## Drosophila melanogaster bic, Transcription factor BTF3

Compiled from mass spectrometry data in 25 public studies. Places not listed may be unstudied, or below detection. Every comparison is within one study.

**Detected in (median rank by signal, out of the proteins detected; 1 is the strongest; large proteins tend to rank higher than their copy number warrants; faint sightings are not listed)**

embryo	no. 48 of 1600 (1 study)
S2R+ cells	no. 120 of 4200 (1 study)
testis	no. 150 of 5700 (1 study)
prepupa	no. 170 of 6900 (1 study)
S2 cells	no. 91 of 1400 (1 study)
S2 cells (Drosophila melanogaster with Cricket paralysis virus)	no. 74 of 750 (2 studies, 64 to 85)
larva	no. 350 of 5100 (2 studies, 340 to 360)
head	no. 520 of 5300 (3 studies, 490 to 790)
whole body	no. 660 of 3100 (3 studies, 230 to 940)
flight muscle	no. 660 of 2200 (1 study)
midgut	no. 700 of 1900 (2 studies, 500 to 910)
male accessory gland	no. 800 of 1500 (1 study)

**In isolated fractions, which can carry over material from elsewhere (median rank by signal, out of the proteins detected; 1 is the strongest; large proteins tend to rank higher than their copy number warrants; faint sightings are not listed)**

Kc167 cells, nucleus	no. 28 of 3600 (1 study)
L2-4 cells, final pellet	no. 45 of 3300 (1 study)
embryo, nucleus	no. 90 of 3600 (1 study)
L2-4 cells, soluble nuclear extract	no. 100 of 3800 (1 study)
L2-4 cells, membranes	no. 110 of 3900 (1 study)
L2-4 cells, chromatin	no. 120 of 3400 (1 study)
L2-4 cells, cytoplasm	no. 130 of 3300 (1 study)
S2 cells, lipid droplets	no. 230 of 4100 (1 study)
brain, mitochondria	no. 280 of 2000 (1 study)

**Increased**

dissected guts of adult female Drosophila melanogaster; P. entomophila infection (16 h) vs uninfected: 3.6× (n=5)

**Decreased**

fat body of third instar Drosophila melanogaster larvae; POLγ exonuclease-deficient mtDNA mutator vs tamas wild-type control: 2.6× (n=4)
Drosophila S2R+ cells; Fl(2)d knockdown vs lacZ control knockdown: 1.6× (n=4)
whole Drosophila melanogaster flies; germ-free vs conventionally reared: 2× (n=3)

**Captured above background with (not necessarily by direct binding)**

NeutrAvidin pull-downs of biotinylated proteins from fat body of Drosophila melanogaster larvae 6 h after wing imaginal disc ablation; Golgi Mgat2-TurboID vs lacZ without TurboID: quantified only in Golgi Mgat2-TurboID (n=3)
NeutrAvidin pull-downs of biotinylated proteins from fat body of Drosophila melanogaster larvae 6 h after wing imaginal disc ablation; cytosolic V5-TurboID vs lacZ without TurboID: quantified only in cytosolic V5-TurboID (n=3)
NeutrAvidin pull-downs of biotinylated proteins from fat body of Drosophila melanogaster larvae 0 h after wing imaginal disc ablation; cytosolic V5-TurboID vs lacZ without TurboID: quantified only in cytosolic V5-TurboID (n=3)
streptavidin pull-downs from testes lysates of Drosophila expressing GFP nanobody-TurboID; Cmb:GFP with GFP nanobody-TurboID vs flies without Cmb:GFP: 2.4× (n=3)
nucleic acid affinity pull-downs from lysates of whole Drosophila melanogaster flies; double-stranded ISD vs single-stranded ISD DNA: 12× (n=3)